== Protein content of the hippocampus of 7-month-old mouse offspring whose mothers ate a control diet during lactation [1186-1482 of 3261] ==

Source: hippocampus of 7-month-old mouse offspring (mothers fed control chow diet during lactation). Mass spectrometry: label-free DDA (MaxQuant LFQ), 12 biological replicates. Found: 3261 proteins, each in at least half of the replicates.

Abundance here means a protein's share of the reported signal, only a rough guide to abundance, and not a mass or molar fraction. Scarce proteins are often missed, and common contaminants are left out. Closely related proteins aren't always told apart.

rank	gene	accession	protein_name	abundance (ppm)	seen_in
1186	Dlg1	Q811D0	Disks large homolog 1	120	12/12
1187	Hyou1	Q9JKR6	Hypoxia up-regulated protein 1	120	12/12
1188	Sh3bgrl2	Q8BG73	SH3 domain-binding glutamic acid-rich-like protein 2	120	12/12
1189	Rbfox1/Rbfox2	Q9JJ43	RNA binding protein fox-1 homolog 1	120	10/12
1190	Psmd11	Q8BG32	26S proteasome non-ATPase regulatory subunit 11	120	12/12
1191	Mlf2	Q99KX1	Myeloid leukemia factor 2	120	12/12
1192	Rap1b	Q99JI6	Ras-related protein Rap-1b	120	12/12
1193	Fis1	Q9CQ92	Mitochondrial fission 1 protein	120	10/12
1194	Lonp1	Q8CGK3	Lon protease homolog, mitochondrial	120	12/12
1195	Cops3	O88543	COP9 signalosome complex subunit 3	120	12/12
1196	Sccpdh	Q8R127	Saccharopine dehydrogenase-like oxidoreductase	120	12/12
1197	Adam11	Q9R1V4	Disintegrin and metalloproteinase domain-containing protein 11	120	12/12
1198	Fbxl16	A2RT62	F-box/LRR-repeat protein 16	120	12/12
1199	Rnh1	Q91VI7	Ribonuclease inhibitor	120	12/12
1200	Mecp2	Q9Z2D6	Methyl-CpG-binding protein 2	120	12/12
1201	Gsr	P47791	Glutathione reductase, mitochondrial	120	12/12
1202	Shisa6	Q3UH99	Protein shisa-6	120	12/12
1203	Tsn	Q62348	Translin	120	12/12
1204	Plxnb1	Q8CJH3	Plexin-B1	120	12/12
1205	Kcna1	P16388	Potassium voltage-gated channel subfamily A member 1	120	12/12
1206	Ggt7	Q99JP7	Glutathione hydrolase 7	120	12/12
1207	Acot1	O55137	Acyl-coenzyme A thioesterase 1	120	12/12
1208	Syncrip	Q7TMK9	Heterogeneous nuclear ribonucleoprotein Q	120	12/12
1209	Cops2	P61202	COP9 signalosome complex subunit 2	120	12/12
1210	Eprs1	Q8CGC7	Bifunctional glutamate/proline--tRNA ligase	120	12/12
1211	Kif21a	Q9QXL2	Kinesin-like protein KIF21A	120	12/12
1212	Rtcb	Q99LF4	RNA-splicing ligase RtcB homolog	120	12/12
1213	Slc6a17	Q8BJI1	Sodium-dependent neutral amino acid transporter SLC6A17	120	12/12
1214	Gad1	P48318	Glutamate decarboxylase 1	120	12/12
1215	Faah	O08914	Fatty-acid amide hydrolase 1	120	12/12
1216	Nckipsd	Q9ESJ4	NCK-interacting protein with SH3 domain	120	12/12
1217	Ap1m1	P35585	AP-1 complex subunit mu-1	120	12/12
1218	Tpp2	Q64514	Tripeptidyl-peptidase 2	120	12/12
1219	Nbea	Q9EPN1	Neurobeachin	120	12/12
1220	Pank4	Q80YV4	4'-phosphopantetheine phosphatase	120	12/12
1221	Pdk3	Q922H2	[Pyruvate dehydrogenase (acetyl-transferring)] kinase isozyme 3, mitochondrial	120	12/12
1222	Nptxr	Q99J85	Neuronal pentraxin receptor	120	12/12
1223	Lhpp	Q9D7I5	Phospholysine phosphohistidine inorganic pyrophosphate phosphatase	120	12/12
1224	Fabp7	P51880	Fatty acid-binding protein, brain	120	12/12
1225	Cbr3	Q8K354	Carbonyl reductase [NADPH] 3	120	12/12
1226	Snrpb/Snrpn	P27048	Small nuclear ribonucleoprotein-associated protein B	120	12/12
1227	Acot2	Q9QYR9	Acyl-coenzyme A thioesterase 2, mitochondrial	120	12/12
1228	Pfdn2	O70591	Prefoldin subunit 2	120	12/12
1229	Wdr47	Q8CGF6	WD repeat-containing protein 47	120	12/12
1230	Ppp1r12a	Q9DBR7	Protein phosphatase 1 regulatory subunit 12A	120	12/12
1231	Impact	O55091	Protein IMPACT	120	12/12
1232	Lrrc57	Q9D1G5	Leucine-rich repeat-containing protein 57	120	12/12
1233	Cdh13	Q9WTR5	Cadherin-13	120	12/12
1234	Decr1	Q9CQ62	2,4-dienoyl-CoA reductase [(3E)-enoyl-CoA-producing], mitochondrial	120	12/12
1235	Arhgef7	Q9ES28	Rho guanine nucleotide exchange factor 7	120	12/12
1236	Strn4	P58404	Striatin-4	120	12/12
1237	Get3	O54984	ATPase GET3	120	12/12
1238	Kcnd2	Q9Z0V2	A-type voltage-gated potassium channel KCND2	120	12/12
1239	Dlgap1	Q9D415	Disks large-associated protein 1	120	12/12
1240	Adss2	P46664	Adenylosuccinate synthetase isozyme 2	120	12/12
1241	Coq9	Q8K1Z0	Ubiquinone biosynthesis protein COQ9, mitochondrial	120	12/12
1242	Xpnpep1	Q6P1B1	Xaa-Pro aminopeptidase 1	120	12/12
1243	Ace	P09470	Angiotensin-converting enzyme	120	9/12
1244	Clec16a	Q80U30	Protein CLEC16A	120	12/12
1245	Tecr	Q9CY27	Very-long-chain enoyl-CoA reductase	120	12/12
1246	Tomm22	Q9CPQ3	Mitochondrial import receptor subunit TOM22 homolog	120	12/12
1247	Tln2	Q71LX4	Talin-2	120	12/12
1248	Prpf19	Q99KP6	Pre-mRNA-processing factor 19	120	12/12
1249	Slc24a2	Q8BUN9	Sodium/potassium/calcium exchanger 2	120	12/12
1250	Myef2	Q8C854	Myelin expression factor 2	120	12/12
1251	Timm22	Q9CQ85	Mitochondrial import inner membrane translocase subunit Tim22	120	11/12
1252	Kalrn	A2CG49	Kalirin	120	12/12
1253	Psmd3	P14685	26S proteasome non-ATPase regulatory subunit 3	120	12/12
1254	Pip4k2c	Q91XU3	Phosphatidylinositol 5-phosphate 4-kinase type-2 gamma	120	12/12
1255	Them4	Q3UUI3	Acyl-coenzyme A thioesterase THEM4	120	12/12
1256	Lcmt1	A2RTH5	Leucine carboxyl methyltransferase 1	120	12/12
1257	Caskin1	Q6P9K8	Caskin-1	120	12/12
1258	Acadm	P45952	Medium-chain specific acyl-CoA dehydrogenase, mitochondrial	120	12/12
1259	Prep	Q9QUR6	Prolyl endopeptidase	120	12/12
1260	RTRAF	Q9CQE8	RNA transcription, translation and transport factor protein	110	12/12
1261	Gmpr	Q9DCZ1	GMP reductase 1	110	12/12
1262	Serpinb6	Q60854	Serpin B6	110	11/12
1263	Hgs	Q99LI8	Hepatocyte growth factor-regulated tyrosine kinase substrate	110	12/12
1264	Pgls	Q9CQ60	6-phosphogluconolactonase	110	12/12
1265	Gmps	Q3THK7	GMP synthase [glutamine-hydrolyzing]	110	12/12
1266	Acad9	Q8JZN5	Complex I assembly factor ACAD9, mitochondrial	110	12/12
1267	Sult4a1	P63046	Sulfotransferase 4A1	110	12/12
1268	Psmd7	P26516	26S proteasome non-ATPase regulatory subunit 7	110	12/12
1269	Sec14l2	Q99J08	SEC14-like protein 2	110	12/12
1270	Ehd1	Q9WVK4	EH domain-containing protein 1	110	12/12
1271	Snx12	O70493	Sorting nexin-12	110	12/12
1272	Erp44	Q9D1Q6	Endoplasmic reticulum resident protein 44	110	12/12
1273	Paics	Q9DCL9	Bifunctional phosphoribosylaminoimidazole carboxylase/phosphoribosylaminoimidazole succinocarboxamide synthetase	110	12/12
1274	Rock2	P70336	Rho-associated protein kinase 2	110	12/12
1275	Eif4b	Q8BGD9	Eukaryotic translation initiation factor 4B	110	12/12
1276	Ddx3x/D1Pas1	Q62167	ATP-dependent RNA helicase DDX3X	110	12/12
1277	Por	P37040	NADPH--cytochrome P450 reductase	110	12/12
1278	Eif3d	O70194	Eukaryotic translation initiation factor 3 subunit D	110	12/12
1279	Prkcsh	O08795	Glucosidase 2 subunit beta	110	11/12
1280	Cops8	Q8VBV7	COP9 signalosome complex subunit 8	110	12/12
1281	Rps14	P62264	Small ribosomal subunit protein uS11	110	12/12
1282	Scai	Q8C8N2	Protein SCAI	110	12/12
1283	H2bu2/H2bc26/H2bc21	Q9D2U9	H2B.U histone 2	110	6/12
1284	Arl6ip5	Q8R5J9	PRA1 family protein 3	110	12/12
1285	Stam	P70297	Signal transducing adapter molecule 1	110	12/12
1286	Eif2s1	Q6ZWX6	Eukaryotic translation initiation factor 2 subunit 1	110	12/12
1287	Rars1	Q9D0I9	Arginine--tRNA ligase, cytoplasmic	110	12/12
1288	Rps26	P62855	Small ribosomal subunit protein eS26	110	12/12
1289	Farp1	F8VPU2	FERM, ARHGEF and pleckstrin domain-containing protein 1	110	12/12
1290	Ntrk2	P15209	BDNF/NT-3 growth factors receptor	110	12/12
1291	Erp29	P57759	Endoplasmic reticulum resident protein 29	110	12/12
1292	Tmem65	Q4VAE3	Transmembrane protein 65	110	12/12
1293	Fam162a	Q9D6U8	Protein FAM162A	110	12/12
1294	Snx1	Q9WV80	Sorting nexin-1	110	12/12
1295	Cask	O70589	Peripheral plasma membrane protein CASK	110	12/12
1296	Pck2	Q8BH04	Phosphoenolpyruvate carboxykinase [GTP], mitochondrial	110	12/12
1297	Fahd2a	Q3TC72	Oxaloacetate tautomerase Fahd2a, mitochondrial	110	12/12
1298	Xpo1	Q6P5F9	Exportin-1	110	12/12
1299	Arf6	P62331	ADP-ribosylation factor 6	110	12/12
1300	Hsbp1	Q9CQZ1	Heat shock factor-binding protein 1	110	12/12
1301	Psmd5	Q8BJY1	26S proteasome non-ATPase regulatory subunit 5	110	12/12
1302	Mbd3	Q9Z2D8	Methyl-CpG-binding domain protein 3	110	10/12
1303	Mrpl12	Q9DB15	Large ribosomal subunit protein bL12m	110	12/12
1304	Sri	Q6P069	Sorcin	110	12/12
1305	Pspc1	Q8R326	Paraspeckle component 1	110	12/12
1306	Etfdh	Q921G7	Electron transfer flavoprotein-ubiquinone oxidoreductase, mitochondrial	110	12/12
1307	Scn2a	B1AWN6	Sodium channel protein type 2 subunit alpha	110	12/12
1308	Lin7a	Q8JZS0	Protein lin-7 homolog A	110	10/12
1309	Ablim2	Q8BL65	Actin-binding LIM protein 2	110	12/12
1310	Ppp1r2	Q9DCL8	Protein phosphatase inhibitor 2	110	12/12
1311	Pde1a	Q61481	Dual specificity calcium/calmodulin-dependent 3',5'-cyclic nucleotide phosphodiesterase 1A	110	12/12
1312	Hmox2	O70252	Heme oxygenase 2	110	12/12
1313	Srsf1	Q6PDM2	Serine/arginine-rich splicing factor 1	110	12/12
1314	Abracl	Q4KML4	Costars family protein ABRACL	110	12/12
1315	Tra2b	P62996	Transformer-2 protein homolog beta	110	12/12
1316	Ctnnd2	O35927	Catenin delta-2	110	12/12
1317	Nrxn3	Q6P9K9	Neurexin-3	110	12/12
1318	Pals2	Q9JLB0	Protein PALS2	110	12/12
1319	Kctd16	Q5DTY9	BTB/POZ domain-containing protein KCTD16	110	12/12
1320	Eif3i	Q9QZD9	Eukaryotic translation initiation factor 3 subunit I	110	12/12
1321	Cops7a	Q9CZ04	COP9 signalosome complex subunit 7a	110	12/12
1322	Cyld	Q80TQ2	Ubiquitin carboxyl-terminal hydrolase CYLD	110	12/12
1323	Bles03	Q8VD62	UPF0696 protein C11orf68 homolog	110	12/12
1324	Dgkb	Q6NS52	Diacylglycerol kinase beta	110	12/12
1325	Eif5	P59325	Eukaryotic translation initiation factor 5	110	12/12
1326	Gcsh	Q91WK5	Glycine cleavage system H protein, mitochondrial	110	11/12
1327	Tbc1d24	Q3UUG6	TBC1 domain family member 24	110	12/12
1328	Mthfd1	Q922D8	C-1-tetrahydrofolate synthase, cytoplasmic	110	12/12
1329	Ipo7	Q9EPL8	Importin-7	110	12/12
1330	Srgap3	Q812A2	SLIT-ROBO Rho GTPase-activating protein 3	110	12/12
1331	Scamp3	O35609	Secretory carrier-associated membrane protein 3	110	12/12
1332	Ppm1h	Q3UYC0	Protein phosphatase 1H	110	12/12
1333	Inpp4a	Q9EPW0	Inositol polyphosphate-4-phosphatase type I A	110	12/12
1334	Pccb	Q99MN9	Propionyl-CoA carboxylase beta chain, mitochondrial	110	12/12
1335	Cyfip1	Q7TMB8	Cytoplasmic FMR1-interacting protein 1	110	12/12
1336	Atp2b4	Q6Q477	Plasma membrane calcium-transporting ATPase 4	110	12/12
1337	Src	P05480	Proto-oncogene tyrosine-protein kinase Src	110	12/12
1338	Psmc6	P62334	26S proteasome regulatory subunit 10B	110	12/12
1339	Safb	D3YXK2	Scaffold attachment factor B1	110	11/12
1340	Ddx1	Q91VR5	ATP-dependent RNA helicase DDX1	110	12/12
1341	Clu	Q06890	Clusterin	110	12/12
1342	Cntfr	O88507	Ciliary neurotrophic factor receptor subunit alpha	110	12/12
1343	Lynx1	P0DP60	Ly-6/neurotoxin-like protein 1	110	12/12
1344	Lrrc59	Q922Q8	Leucine-rich repeat-containing protein 59	110	12/12
1345	Ddah2	Q99LD8	Putative hydrolase DDAH2	110	12/12
1346	Cnksr2	Q80YA9	Connector enhancer of kinase suppressor of ras 2	110	12/12
1347	Dnaja2	Q9QYJ0	DnaJ homolog subfamily A member 2	110	12/12
1348	Farsa	Q8C0C7	Phenylalanine--tRNA ligase alpha subunit	110	12/12
1349	Gas7	Q60780	Growth arrest-specific protein 7	110	12/12
1350	C2cd2l	Q80X80	Phospholipid transfer protein C2CD2L	110	12/12
1351	Nrxn1	Q9CS84	Neurexin-1	100	12/12
1352	Hdgfl3	Q9JMG7	Hepatoma-derived growth factor-related protein 3	100	12/12
1353	Vat1	Q62465	Synaptic vesicle membrane protein VAT-1 homolog	100	12/12
1354	Psmd4	O35226	26S proteasome non-ATPase regulatory subunit 4	100	8/12
1355	Ahsg	P29699	Alpha-2-HS-glycoprotein	100	12/12
1356	Ak3	Q9WTP7	GTP:AMP phosphotransferase AK3, mitochondrial	100	12/12
1357	Nceh1	Q8BLF1	Neutral cholesterol ester hydrolase 1	100	12/12
1358	Snrpd1	P62315	Small nuclear ribonucleoprotein Sm D1	100	11/12
1359	Pnp	P23492	Purine nucleoside phosphorylase	100	12/12
1360	Pycr3	Q9DCC4	Pyrroline-5-carboxylate reductase 3	100	12/12
1361	Clasp2	Q8BRT1	CLIP-associating protein 2	100	12/12
1362	Ensa	P60840	Alpha-endosulfine	100	12/12
1363	Ptpn11	P35235	Tyrosine-protein phosphatase non-receptor type 11	100	12/12
1364	Fech	P22315	Ferrochelatase, mitochondrial	100	12/12
1365	Chordc1	Q9D1P4	Cysteine and histidine-rich domain-containing protein 1	100	12/12
1366	Klc1	Q5UE59	Kinesin light chain 1	100	12/12
1367	Cdc37	Q61081	Hsp90 co-chaperone Cdc37	100	12/12
1368	Efhd2	Q9D8Y0	EF-hand domain-containing protein D2	100	12/12
1369	Sort1	Q6PHU5	Sortilin	100	12/12
1370	Aimp1	P31230	Aminoacyl tRNA synthase complex-interacting multifunctional protein 1	100	12/12
1371	Cdipt	Q8VDP6	CDP-diacylglycerol--inositol 3-phosphatidyltransferase	100	12/12
1372	Rpl26	P61255	Large ribosomal subunit protein uL24	100	11/12
1373	Psmc5	P62196	26S proteasome regulatory subunit 8	100	12/12
1374	Cops5	O35864	COP9 signalosome complex subunit 5	100	12/12
1375	Iqsec3	Q3TES0	IQ motif and SEC7 domain-containing protein 3	100	12/12
1376	Mff	Q6PCP5	Mitochondrial fission factor	100	12/12
1377	Ly6h	Q9WUC3	Lymphocyte antigen 6H	100	12/12
1378	Fhl1	P97447	Four and a half LIM domains protein 1	100	12/12
1379	Vgf	Q0VGU4	Neurosecretory protein VGF	100	12/12
1380	Myadm	O35682	Myeloid-associated differentiation marker	100	12/12
1381	Rps15	P62843	Small ribosomal subunit protein uS19	100	9/12
1382	Fbl	P35550	rRNA 2'-O-methyltransferase fibrillarin	100	12/12
1383	Cryz	P47199	Quinone oxidoreductase	100	12/12
1384	Ewsr1	Q61545	RNA-binding protein EWS	100	9/12
1385	Arrb1	Q8BWG8	Beta-arrestin-1	100	12/12
1386	Frrs1l	B1AXV0	DOMON domain-containing protein FRRS1L	100	12/12
1387	Micos10	Q7TNS2	MICOS complex subunit Mic10	100	12/12
1388	Lrp1	Q91ZX7	Prolow-density lipoprotein receptor-related protein 1	100	12/12
1389	Setd7	Q8VHL1	Histone-lysine N-methyltransferase SETD7	100	12/12
1390	Dnpep	Q9Z2W0	Aspartyl aminopeptidase	100	12/12
1391	Grm5	Q3UVX5	Metabotropic glutamate receptor 5	100	12/12
1392	Arhgap23	Q69ZH9	Rho GTPase-activating protein 23	100	12/12
1393	Pcyox1	Q9CQF9	Prenylcysteine oxidase 1	100	12/12
1394	Srsf2	Q62093	Serine/arginine-rich splicing factor 2	99	12/12
1395	C1qa	P98086	Complement C1q subcomponent subunit A	99	12/12
1396	Ubxn6	Q99PL6	UBX domain-containing protein 6	99	12/12
1397	Rpl18a	P62717	Large ribosomal subunit protein eL20	99	12/12
1398	Snu13	Q9D0T1	NHP2-like protein 1	99	12/12
1399	Grk2	Q99MK8	Beta-adrenergic receptor kinase 1	99	12/12
1400	Micos13	Q8R404	MICOS complex subunit MIC13	99	12/12
1401	Ephx2	P34914	Bifunctional epoxide hydrolase 2	98	12/12
1402	Ptprd	Q64487	Receptor-type tyrosine-protein phosphatase delta	98	12/12
1403	Nudt2	P56380	Bis(5'-nucleosyl)-tetraphosphatase [asymmetrical]	98	12/12
1404	Pex5l	F8SLP9	PEX5-related protein	98	12/12
1405	Vars1	Q9Z1Q9	Valine--tRNA ligase	98	12/12
1406	Rims1	Q99NE5	Regulating synaptic membrane exocytosis protein 1	98	12/12
1407	Nfs1	Q9Z1J3	Cysteine desulfurase	98	12/12
1408	Pdk2	Q9JK42	[Pyruvate dehydrogenase (acetyl-transferring)] kinase isozyme 2, mitochondrial	98	12/12
1409	Grn	P28798	Progranulin	98	12/12
1410	Ppp6c	Q9CQR6	Serine/threonine-protein phosphatase 6 catalytic subunit	98	12/12
1411	Syt3	O35681	Synaptotagmin-3	98	12/12
1412	Aspa	Q8R3P0	Aspartoacylase	97	12/12
1413	Ddx6	P54823	Probable ATP-dependent RNA helicase DDX6	97	12/12
1414	Sec31a	Q3UPL0	Protein transport protein Sec31A	97	12/12
1415	Cul3	Q9JLV5	Cullin-3	97	12/12
1416	Appl1	Q8K3H0	DCC-interacting protein 13-alpha	97	12/12
1417	Mtmr1	Q9Z2C4	Phosphatidylinositol-3-phosphate phosphatase MTMR1	97	12/12
1418	Slc1a4	O35874	Neutral amino acid transporter A	96	12/12
1419	Sec13	Q9D1M0	Protein SEC13 homolog	96	12/12
1420	Wdr37	Q8CBE3	WD repeat-containing protein 37	96	12/12
1421	Lrpprc	Q6PB66	Leucine-rich PPR motif-containing protein, mitochondrial	96	12/12
1422	Caprin1	Q60865	Caprin-1	96	12/12
1423	Shank2	Q80Z38	SH3 and multiple ankyrin repeat domains protein 2	96	12/12
1424	Map2k2	Q63932	Dual specificity mitogen-activated protein kinase kinase 2	96	12/12
1425	Epm2aip1	Q8VEH5	EPM2A-interacting protein 1	96	12/12
1426	Vps50	Q8CI71	Syndetin	96	12/12
1427	Sub1	P11031	Activated RNA polymerase II transcriptional coactivator p15	96	11/12
1428	Kif1a	P33173	Kinesin-like protein KIF1A	96	12/12
1429	Sec24c	A0A286YDI8	SEC24 homolog C, COPII coat complex component	95	12/12
1430	Msn	P26041	Moesin	95	11/12
1431	Rbm3	O89086	RNA-binding protein 3	95	12/12
1432	Inpp1	P49442	Inositol polyphosphate 1-phosphatase	95	12/12
1433	Ptprs	B0V2N1	Receptor-type tyrosine-protein phosphatase S	95	12/12
1434	Ube2i	P63280	SUMO-conjugating enzyme UBC9	95	12/12
1435	Usp9x	P70398	Ubiquitin carboxyl-terminal hydrolase 9X	95	12/12
1436	Ptp4a2	O70274	Protein tyrosine phosphatase type IVA 2	95	12/12
1437	Atad1	Q9D5T0	Outer mitochondrial transmembrane helix translocase	95	12/12
1438	Acaa1a/Acaa1b	Q921H8	3-ketoacyl-CoA thiolase A, peroxisomal	95	12/12
1439	Rpn2	Q9DBG6	Dolichyl-diphosphooligosaccharide--protein glycosyltransferase subunit 2	95	12/12
1440	Acsbg1	Q99PU5	Long-chain-fatty-acid--CoA ligase ACSBG1	95	12/12
1441	Csnk2a2	O54833	Casein kinase II subunit alpha'	94	12/12
1442	Copb1	Q9JIF7	Coatomer subunit beta	94	12/12
1443	Trappc3	O55013	Trafficking protein particle complex subunit 3	94	12/12
1444	Necab2	Q91ZP9	N-terminal EF-hand calcium-binding protein 2	94	12/12
1445	Exoc8	Q6PGF7	Exocyst complex component 8	94	12/12
1446	FAM120A	Q6A0A9	Constitutive coactivator of PPAR-gamma-like protein 1	94	12/12
1447	Gpr158	Q8C419	Metabotropic glycine receptor	94	12/12
1448	Cmas	Q99KK2	N-acylneuraminate cytidylyltransferase	94	12/12
1449	Dnajc11	Q5U458	DnaJ homolog subfamily C member 11	94	12/12
1450	Madd	Q80U28	MAP kinase-activating death domain protein	94	12/12
1451	Slc9a1	Q61165	Sodium/hydrogen exchanger 1	93	12/12
1452	Mtx1	P47802	Metaxin-1	93	12/12
1453	Rabggta	Q9JHK4	Geranylgeranyl transferase type-2 subunit alpha	93	12/12
1454	Srm	Q64674	Spermidine synthase	93	12/12
1455	Tsnax	Q9QZE7	Translin-associated protein X	93	11/12
1456	Cab39	Q06138	Calcium-binding protein 39	93	12/12
1457	Rap2a	Q80ZJ1	Ras-related protein Rap-2a	93	12/12
1458	Pdap1	Q3UHX2	28 kDa heat- and acid-stable phosphoprotein	93	12/12
1459	Shank1	D3YZU1	SH3 and multiple ankyrin repeat domains protein 1	92	12/12
1460	Ampd2	Q9DBT5	AMP deaminase 2	92	12/12
1461	Sf3b3	Q921M3	Splicing factor 3B subunit 3	92	12/12
1462	Ppt1	O88531	Palmitoyl-protein thioesterase 1	92	12/12
1463	Atic	Q9CWJ9	Bifunctional purine biosynthesis protein ATIC	92	12/12
1464	Tagln2	Q9WVA4	Transgelin-2	92	9/12
1465	Uba5	Q8VE47	Ubiquitin-like modifier-activating enzyme 5	92	12/12
1466	Vcl	Q64727	Vinculin	92	12/12
1467	Psd	Q5DTT2	PH and SEC7 domain-containing protein 1	92	12/12
1468	Fam169a	Q5XG69	Soluble lamin-associated protein of 75 kDa	92	12/12
1469	Eif3k	Q9DBZ5	Eukaryotic translation initiation factor 3 subunit K	92	12/12
1470	Psmd12	Q9D8W5	26S proteasome non-ATPase regulatory subunit 12	91	12/12
1471	Timm10b	Q9WV96	Mitochondrial import inner membrane translocase subunit Tim10 B	91	12/12
1472	Uba3	Q8C878	NEDD8-activating enzyme E1 catalytic subunit	91	12/12
1473	Acsf2	Q8VCW8	Medium-chain acyl-CoA ligase ACSF2, mitochondrial	91	12/12
1474	Fubp1	Q91WJ8	Far upstream element-binding protein 1	91	12/12
1475	Apmap	Q9D7N9	Adipocyte plasma membrane-associated protein	91	12/12
1476	Lmnb1	P14733	Lamin-B1	91	12/12
1477	Camkk1	Q8VBY2	Calcium/calmodulin-dependent protein kinase kinase 1	91	12/12
1478	Farsb	Q9WUA2	Phenylalanine--tRNA ligase beta subunit	91	12/12
1479	Strn	O55106	Striatin	91	12/12
1480	Capza1	P47753	F-actin-capping protein subunit alpha-1	90	12/12
1481	Sparcl1	P70663	SPARC-like protein 1	90	12/12
1482	Gatd1	Q8BFQ8	Glutamine amidotransferase-like class 1 domain-containing protein 1	90	12/12